**Oryctolagus cuniculus THNSL2 – Threonine synthase-like 2**

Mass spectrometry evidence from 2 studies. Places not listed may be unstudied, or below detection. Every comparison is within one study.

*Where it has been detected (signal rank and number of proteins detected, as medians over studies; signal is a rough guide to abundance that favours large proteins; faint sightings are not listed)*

  liver (Oryctolagus cuniculus with Rabbit haemorrhagic disease virus)  #750 of 1200 (1 study)
  liver  #730 of 1100 (1 study)
  heart left ventricle  #2200 of 4300 (1 study)